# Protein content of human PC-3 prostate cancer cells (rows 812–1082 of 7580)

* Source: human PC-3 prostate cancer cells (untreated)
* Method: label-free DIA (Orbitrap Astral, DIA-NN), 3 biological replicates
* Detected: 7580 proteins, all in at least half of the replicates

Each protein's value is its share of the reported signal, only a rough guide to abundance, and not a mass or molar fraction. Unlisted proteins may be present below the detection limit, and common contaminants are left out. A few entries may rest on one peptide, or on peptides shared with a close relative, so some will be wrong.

rank	gene	protein	share (%)	detected_in
812	NUDT21	Cleavage and polyadenylation specificity factor subunit 5	0.023	3/3
813	CNDP2	Cytosolic non-specific dipeptidase	0.023	3/3
814	RBM39	RNA-binding protein 39	0.023	3/3
815	PCMT1	Protein-L-isoaspartate(D-aspartate) O-methyltransferase	0.023	3/3
816	NDUFS5	NADH dehydrogenase [ubiquinone] iron-sulfur protein 5	0.023	3/3
817	POLDIP2	Polymerase delta-interacting protein 2	0.023	3/3
818	RARS1	Arginine--tRNA ligase, cytoplasmic	0.023	3/3
819	UFM1	Ubiquitin-fold modifier 1	0.023	3/3
820	ARPC5L	Actin-related protein 2/3 complex subunit 5-like protein	0.023	3/3
821	MACROH2A1	Core histone macro-H2A.1	0.023	3/3
822	DNAH10	Dynein axonemal heavy chain 10	0.023	3/3
823	TOMM7	Mitochondrial import receptor subunit TOM7 homolog	0.023	3/3
824	SF3A3	Splicing factor 3A subunit 3	0.023	3/3
825	CDV3	Protein CDV3 homolog	0.023	3/3
826	DCTPP1	dCTP pyrophosphatase 1	0.023	3/3
827	HSPB8	Heat shock protein beta-8	0.023	3/3
828	CALD1	Caldesmon	0.023	3/3
829	NSUN2	RNA cytosine C(5)-methyltransferase NSUN2	0.023	3/3
830	TECR	Very-long-chain enoyl-CoA reductase	0.023	3/3
831	RUVBL2	RuvB-like 2	0.023	3/3
832	UBE2E2	Ubiquitin-conjugating enzyme E2 E2	0.023	3/3
833	RALA/RALB	Ras-related protein Ral-A	0.023	3/3
834	COX8A	Cytochrome c oxidase subunit 8A, mitochondrial	0.023	3/3
835	EIF3L	Eukaryotic translation initiation factor 3 subunit L	0.023	3/3
836	CRYZ	Quinone oxidoreductase	0.023	3/3
837	GOT1	Aspartate aminotransferase, cytoplasmic	0.023	3/3
838	GRSF1	G-rich sequence factor 1	0.023	3/3
839	ISG15	Ubiquitin-like protein ISG15	0.023	3/3
840	ATL3	Atlastin-3	0.023	3/3
841	PSMD10	26S proteasome non-ATPase regulatory subunit 10	0.022	3/3
842	PEX19	Peroxisomal biogenesis factor 19	0.022	3/3
843	CIAPIN1	Anamorsin	0.022	3/3
844	PSMD1	26S proteasome non-ATPase regulatory subunit 1	0.022	3/3
845	SNRPD1	Small nuclear ribonucleoprotein Sm D1	0.022	3/3
846	ATP5PB	ATP synthase peripheral stalk subunit b, mitochondrial	0.022	3/3
847	TMEM33	Transmembrane protein 33	0.022	3/3
848	SLC25A24	Mitochondrial adenyl nucleotide antiporter SLC25A24	0.022	3/3
849	SF3B1	Splicing factor 3B subunit 1	0.022	3/3
850	DNPH1	5-hydroxymethyl-dUMP N-hydrolase	0.022	3/3
851	LUC7L2	Putative RNA-binding protein Luc7-like 2	0.022	3/3
852	QKI	KH domain-containing RNA-binding protein QKI	0.022	3/3
853	ACLY	ATP-citrate synthase	0.022	3/3
854	PAFAH1B1	Platelet-activating factor acetylhydrolase IB subunit beta	0.022	3/3
855	BTF3	Transcription factor BTF3	0.022	3/3
856	PSMB5	Proteasome subunit beta type-5	0.022	3/3
857	STAT1	Signal transducer and activator of transcription 1-alpha/beta	0.022	3/3
858	TGFBRAP1	Transforming growth factor-beta receptor-associated protein 1	0.022	3/3
859	UBE2D3/UBE2D2	Ubiquitin-conjugating enzyme E2 D3	0.022	3/3
860	TTC1	Tetratricopeptide repeat protein 1	0.022	3/3
861	PAFAH1B2	Platelet-activating factor acetylhydrolase IB subunit alpha2	0.022	3/3
862	ITPA	Inosine triphosphate pyrophosphatase	0.022	3/3
863	ALDH3A2	Aldehyde dehydrogenase family 3 member A2	0.022	3/3
864	CTSB	Cathepsin B	0.022	3/3
865	PSMD11	26S proteasome non-ATPase regulatory subunit 11	0.022	3/3
866	RSL1D1	Ribosomal L1 domain-containing protein 1	0.022	3/3
867	EIF3B	Eukaryotic translation initiation factor 3 subunit B	0.022	3/3
868	EIF3C/EIF3CL	Eukaryotic translation initiation factor 3 subunit C	0.022	3/3
869	NRP1	Neuropilin-1	0.022	3/3
870	NDUFA13	NADH dehydrogenase [ubiquinone] 1 alpha subcomplex subunit 13	0.022	3/3
871	ATP5MK	ATP synthase F(0) complex subunit k, mitochondrial	0.022	3/3
872	RAB14	Ras-related protein Rab-14	0.022	3/3
873	IPO5	Importin-5	0.022	3/3
874	RAB5A/RAB5C/RAB5B	Ras-related protein Rab-5A	0.022	3/3
875	RAB1B/RAB1C	Ras-related protein Rab-1B	0.022	3/3
876	PEPD	Xaa-Pro dipeptidase	0.022	3/3
877	TFG	Protein TFG	0.022	3/3
878	PIAS4	E3 SUMO-protein ligase PIAS4	0.022	3/3
879	NDUFS3	NADH dehydrogenase [ubiquinone] iron-sulfur protein 3, mitochondrial	0.022	3/3
880	ASPH	Aspartyl/asparaginyl beta-hydroxylase	0.022	3/3
881	EIF3F	Eukaryotic translation initiation factor 3 subunit F	0.022	3/3
882	TMED5	Transmembrane emp24 domain-containing protein 5	0.022	3/3
883	CPSF6	Cleavage and polyadenylation specificity factor subunit 6	0.022	3/3
884	UBR1	E3 ubiquitin-protein ligase UBR1	0.022	3/3
885	PPID	Peptidyl-prolyl cis-trans isomerase D	0.022	3/3
886	GLUD1/GLUD2	Glutamate dehydrogenase 1, mitochondrial	0.022	3/3
887	PRKAR2A	cAMP-dependent protein kinase type II-alpha regulatory subunit	0.021	3/3
888	ERP44	Endoplasmic reticulum resident protein 44	0.021	3/3
889	CSDE1	Cold shock domain-containing protein E1	0.021	3/3
890	MRPL12	Large ribosomal subunit protein bL12m	0.021	3/3
891	SLC1A5	Neutral amino acid transporter B(0)	0.021	3/3
892	EXOC1	Exocyst complex component 1	0.021	3/3
893	ECI1	Enoyl-CoA delta isomerase 1, mitochondrial	0.021	3/3
894	SAMM50	Sorting and assembly machinery component 50 homolog	0.021	3/3
895	TCERG1	Transcription elongation regulator 1	0.021	3/3
896	PRKAR1B	cAMP-dependent protein kinase type I-beta regulatory subunit	0.021	3/3
897	GBE1	1,4-alpha-glucan-branching enzyme	0.021	3/3
898	CELF1	CUGBP Elav-like family member 1	0.021	3/3
899	NDUFAF2	NADH dehydrogenase [ubiquinone] 1 alpha subcomplex assembly factor 2	0.021	3/3
900	ZNRD2	Protein ZNRD2	0.021	3/3
901	DNAJA3	DnaJ homolog subfamily A member 3, mitochondrial	0.021	3/3
902	ALDH9A1	4-trimethylaminobutyraldehyde dehydrogenase	0.021	3/3
903	OR1M1	Olfactory receptor 1M1	0.021	3/3
904	SNRNP40	U5 small nuclear ribonucleoprotein 40 kDa protein	0.021	3/3
905	EIF3J	Eukaryotic translation initiation factor 3 subunit J	0.021	3/3
906	UBXN1	UBX domain-containing protein 1	0.021	3/3
907	GATD3	Glutamine amidotransferase-like class 1 domain-containing protein 3, mitochondrial	0.021	3/3
908	PSMB2	Proteasome subunit beta type-2	0.021	3/3
909	DR1	Protein Dr1	0.021	3/3
910	MAGOH/MAGOHB	Protein mago nashi homolog	0.021	3/3
911	DYNC1LI1	Cytoplasmic dynein 1 light intermediate chain 1	0.021	3/3
912	CKMT1A	Creatine kinase U-type, mitochondrial	0.021	3/3
913	TMCO1	Calcium load-activated calcium channel	0.021	3/3
914	TMED9	Transmembrane emp24 domain-containing protein 9	0.021	3/3
915	MCM3	DNA replication licensing factor MCM3	0.021	3/3
916	MRPS6	Small ribosomal subunit protein bS6m	0.021	3/3
917	CAPRIN1	Caprin-1	0.021	3/3
918	ERGIC3	Endoplasmic reticulum-Golgi intermediate compartment protein 3	0.021	3/3
919	PDLIM1	PDZ and LIM domain protein 1	0.021	3/3
920	PGP	Glycerol-3-phosphate phosphatase	0.021	3/3
921	ALDH1A3	Retinaldehyde dehydrogenase 3	0.021	3/3
922	PFDN1	Prefoldin subunit 1	0.021	3/3
923	BLVRA	Biliverdin reductase A	0.021	3/3
924	CORO1C	Coronin-1C	0.021	3/3
925	ERH	Enhancer of rudimentary homolog	0.02	3/3
926	RPE	Ribulose-phosphate 3-epimerase	0.02	3/3
927	B7Z532	60 kDa heat shock protein, mitochondrial	0.02	3/3
928	TMA7/TMA7B	Translation machinery-associated protein 7	0.02	3/3
929	VBP1	Prefoldin subunit 3	0.02	3/3
930	ECI2	Enoyl-CoA delta isomerase 2	0.02	3/3
931	IMPA1	Inositol monophosphatase 1	0.02	3/3
932	PRPS1	Ribose-phosphate pyrophosphokinase 1	0.02	3/3
933	NDUFA3	NADH dehydrogenase [ubiquinone] 1 alpha subcomplex subunit 3	0.02	3/3
934	CDK2	Cyclin-dependent kinase 2	0.02	3/3
935	CAD	Multifunctional protein CAD	0.02	3/3
936	SPAG9	C-Jun-amino-terminal kinase-interacting protein 4	0.02	3/3
937	PDHA1/PDHA2	Pyruvate dehydrogenase E1 component subunit alpha, somatic form, mitochondrial	0.02	3/3
938	FEN1	Flap endonuclease 1	0.02	3/3
939	IGBP1	Immunoglobulin-binding protein 1	0.02	3/3
940	RAB21	Ras-related protein Rab-21	0.02	3/3
941	ATP5F1D	ATP synthase F(1) complex subunit delta, mitochondrial	0.02	3/3
942	DNM3	Dynamin-3	0.02	3/3
943	PSMD14	26S proteasome non-ATPase regulatory subunit 14	0.02	3/3
944	RRP9	U3 small nucleolar RNA-interacting protein 2	0.02	3/3
945	LASP1	LIM and SH3 domain protein 1	0.02	3/3
946	DTYMK	Thymidylate kinase	0.02	3/3
947	ME1	NADP-dependent malic enzyme	0.02	3/3
948	NUDT5	ADP-sugar pyrophosphatase	0.02	3/3
949	SRRT	Serrate RNA effector molecule homolog	0.02	3/3
950	NOP2	28S rRNA (cytosine(4447)-C(5))-methyltransferase	0.02	3/3
951	TCOF1	Treacle protein	0.02	3/3
952	IDH3B	Isocitrate dehydrogenase [NAD] subunit beta, mitochondrial	0.02	3/3
953	TOMM22	Mitochondrial import receptor subunit TOM22 homolog	0.02	3/3
954	PCNP	PEST proteolytic signal-containing nuclear protein	0.02	3/3
955	HARS1/HARS2	Histidine--tRNA ligase, cytoplasmic	0.02	3/3
956	GSS	Glutathione synthetase	0.02	3/3
957	SRPRB	Signal recognition particle receptor subunit beta	0.02	3/3
958	RPS24	Small ribosomal subunit protein eS24	0.02	3/3
959	KTN1	Kinectin	0.02	3/3
960	RAB3D	Ras-related protein Rab-3D	0.02	3/3
961	SEPTIN7/SEPTIN14	Septin-7	0.02	3/3
962	CCDC50	Coiled-coil domain-containing protein 50	0.02	3/3
963	USP7	Ubiquitin carboxyl-terminal hydrolase 7	0.02	3/3
964	CYRIB	CYFIP-related Rac1 interactor B	0.02	3/3
965	STT3A	Dolichyl-diphosphooligosaccharide--protein glycosyltransferase subunit STT3A	0.02	3/3
966	VAV2	Guanine nucleotide exchange factor VAV2	0.02	3/3
967	CSTF2	Cleavage stimulation factor subunit 2	0.02	3/3
968	MCM5	DNA replication licensing factor MCM5	0.02	3/3
969	THOP1	Thimet oligopeptidase	0.019	3/3
970	DNAJC8	DnaJ homolog subfamily C member 8	0.019	3/3
971	COL6A1	Collagen alpha-1(VI) chain	0.019	3/3
972	ARPC2	Actin-related protein 2/3 complex subunit 2	0.019	3/3
973	MSI2	RNA-binding protein Musashi homolog 2	0.019	3/3
974	CAP1	Adenylyl cyclase-associated protein	0.019	3/3
975	HNRNPUL1	Heterogeneous nuclear ribonucleoprotein U-like protein 1	0.019	3/3
976	NDUFC2	NADH dehydrogenase [ubiquinone] 1 subunit C2	0.019	3/3
977	CANT1	Soluble calcium-activated nucleotidase 1	0.019	3/3
978	SURF4	Surfeit locus protein 4	0.019	3/3
979	BOP1	Ribosome biogenesis protein BOP1	0.019	3/3
980	MCM2	DNA replication licensing factor MCM2	0.019	3/3
981	PPP1R14B	Protein phosphatase 1 regulatory subunit 14B	0.019	3/3
982	NUP85	Nuclear pore complex protein Nup85	0.019	3/3
983	GEMIN2	Gem-associated protein 2	0.019	3/3
984	PON2	Paraoxonase	0.019	3/3
985	SCARB2	Lysosome membrane protein 2	0.019	3/3
986	GGCT	Gamma-glutamylcyclotransferase	0.019	3/3
987	DNAJB11	DnaJ homolog subfamily B member 11	0.019	3/3
988	SCCPDH	Saccharopine dehydrogenase-like oxidoreductase	0.019	3/3
989	HSPBP1	Hsp70-binding protein 1	0.019	3/3
990	TLN1	Talin-1	0.019	3/3
991	CLINT1	Clathrin interactor 1	0.019	3/3
992	SLC37A4	Glucose-6-phosphate exchanger SLC37A4	0.019	3/3
993	NUCKS1	Nuclear ubiquitous casein and cyclin-dependent kinase substrate 1	0.019	3/3
994	SMARCC2	SWI/SNF complex subunit SMARCC2	0.019	3/3
995	CTSC	Dipeptidyl peptidase 1	0.019	3/3
996	SEC22B	Vesicle-trafficking protein SEC22b	0.019	3/3
997	NNMT	Nicotinamide N-methyltransferase	0.019	3/3
998	NOP56	Nucleolar protein 56	0.019	3/3
999	GLUL	Glutamine synthetase	0.019	3/3
1000	RNH1	Ribonuclease inhibitor	0.019	3/3
1001	EMD	Emerin	0.019	3/3
1002	TES	Testin	0.019	3/3
1003	FLYWCH1/FLYWCH2	FLYWCH-type zinc finger-containing protein 1	0.019	3/3
1004	PSMD6	26S proteasome non-ATPase regulatory subunit 6	0.019	3/3
1005	PARN	Poly(A)-specific ribonuclease PARN	0.019	3/3
1006	MAP2K1	Dual specificity mitogen-activated protein kinase kinase 1	0.019	3/3
1007	USP5	Ubiquitin carboxyl-terminal hydrolase 5	0.019	3/3
1008	TSN	Translin	0.019	3/3
1009	TOMM34	Mitochondrial import receptor subunit TOM34	0.019	3/3
1010	VPS35	Vacuolar protein sorting-associated protein 35	0.019	3/3
1011	TARDBP	TAR DNA-binding protein 43	0.019	3/3
1012	DPY30	Protein dpy-30 homolog	0.019	3/3
1013	NSF	Vesicle-fusing ATPase	0.019	3/3
1014	CBX1	Chromobox protein homolog 1	0.019	3/3
1015	AP2B1/AP1B1	AP-2 complex subunit beta	0.019	3/3
1016	TIMM13	Mitochondrial import inner membrane translocase subunit Tim13	0.019	3/3
1017	TMX3	Protein disulfide-isomerase TMX3	0.019	3/3
1018	SAFB	Scaffold attachment factor B1	0.019	3/3
1019	MRRF	Ribosome-recycling factor, mitochondrial	0.018	3/3
1020	CNN2	Calponin-2	0.018	3/3
1021	PFKM	ATP-dependent 6-phosphofructokinase, muscle type	0.018	3/3
1022	MYCBP	c-Myc-binding protein	0.018	3/3
1023	USP39	Ubiquitin carboxyl-terminal hydrolase 39	0.018	3/3
1024	DNAH1	Dynein axonemal heavy chain 1	0.018	2/3
1025	ACTR1A	Alpha-centractin	0.018	3/3
1026	CPNE3	Copine-3	0.018	3/3
1027	MRPS28	Small ribosomal subunit protein bS1m	0.018	3/3
1028	TJP2	Tight junction protein 2	0.018	3/3
1029	PABPN1	Polyadenylate-binding protein 2	0.018	3/3
1030	PRRC1	Protein PRRC1	0.018	3/3
1031	CCAR2	Cell cycle and apoptosis regulator protein 2	0.018	3/3
1032	P3H1	Prolyl 3-hydroxylase 1	0.018	3/3
1033	SEPTIN6/SEPTIN8/SEPTIN11	Septin-6	0.018	3/3
1034	ATP6AP1	V-type proton ATPase subunit S1	0.018	3/3
1035	EIF1AX/EIF1AY	Eukaryotic translation initiation factor 1A, X-chromosomal	0.018	3/3
1036	SRP68	Signal recognition particle subunit SRP68	0.018	3/3
1037	TPMT	Thiopurine S-methyltransferase	0.018	3/3
1038	BOLA2	BolA-like protein 2	0.018	3/3
1039	TBCB	Tubulin-folding cofactor B	0.018	3/3
1040	FKBP10	Peptidyl-prolyl cis-trans isomerase FKBP10	0.018	3/3
1041	VPS4B	Vacuolar protein sorting-associated protein 4B	0.018	3/3
1042	EHD4/EHD3	EH domain-containing protein 4	0.018	3/3
1043	TIMM8B	Mitochondrial import inner membrane translocase subunit Tim8 B	0.018	3/3
1044	CLPP	ATP-dependent Clp protease proteolytic subunit, mitochondrial	0.018	3/3
1045	TRPC1	Short transient receptor potential channel 1	0.018	3/3
1046	ARPC4	Actin-related protein 2/3 complex subunit 4	0.018	3/3
1047	UBTF	Nucleolar transcription factor 1	0.018	3/3
1048	XPO1	Exportin-1	0.018	3/3
1049	CHERP	Calcium homeostasis endoplasmic reticulum protein	0.018	3/3
1050	CHCHD3	MICOS complex subunit MIC19	0.018	3/3
1051	SNRPA1	U2 small nuclear ribonucleoprotein A'	0.018	3/3
1052	SLC25A12	Electrogenic aspartate/glutamate antiporter SLC25A12, mitochondrial	0.018	3/3
1053	PMPCB	Mitochondrial-processing peptidase subunit beta	0.018	3/3
1054	GCN1	Stalled ribosome sensor GCN1	0.018	3/3
1055	MIX23	Protein MIX23	0.018	3/3
1056	AP2A1	AP-2 complex subunit alpha-1	0.018	3/3
1057	MRPS34	Small ribosomal subunit protein mS34	0.018	3/3
1058	PSMD7	26S proteasome non-ATPase regulatory subunit 7	0.018	3/3
1059	PSMB3	Proteasome subunit beta type-3	0.018	3/3
1060	ABHD10	Palmitoyl-protein thioesterase ABHD10, mitochondrial	0.018	3/3
1061	YTHDF1	YTH domain-containing family protein 1	0.018	3/3
1062	ERP29	Endoplasmic reticulum resident protein 29	0.018	3/3
1063	CCDC47	PAT complex subunit CCDC47	0.018	3/3
1064	SH3BGRL	Adapter SH3BGRL	0.018	3/3
1065	CIRBP	Cold-inducible RNA-binding protein	0.017	3/3
1066	SNX6	Sorting nexin-6	0.017	3/3
1067	NDUFA12	NADH dehydrogenase [ubiquinone] 1 alpha subcomplex subunit 12	0.017	3/3
1068	MRPS7	Small ribosomal subunit protein uS7m	0.017	3/3
1069	MRPS5	Small ribosomal subunit protein uS5m	0.017	3/3
1070	CHORDC1	Cysteine and histidine-rich domain-containing protein 1	0.017	3/3
1071	ATP6V1H	V-type proton ATPase subunit H	0.017	3/3
1072	XPOT	Exportin-T	0.017	3/3
1073	HDAC1	Histone deacetylase 1	0.017	3/3
1074	NOP10	H/ACA ribonucleoprotein complex subunit 3	0.017	3/3
1075	CLIP1	CAP-Gly domain-containing linker protein 1	0.017	3/3
1076	TIPRL	TIP41-like protein	0.017	3/3
1077	PES1	Pescadillo homolog	0.017	3/3
1078	COX7A2	Cytochrome c oxidase subunit 7A2, mitochondrial	0.017	3/3
1079	ACOT7	Cytosolic acyl coenzyme A thioester hydrolase	0.017	3/3
1080	ALDH18A1	Delta-1-pyrroline-5-carboxylate synthase	0.017	3/3
1081	HADH	Hydroxyacyl-coenzyme A dehydrogenase, mitochondrial	0.017	3/3
1082	KIAA1671	Uncharacterized protein KIAA1671	0.017	3/3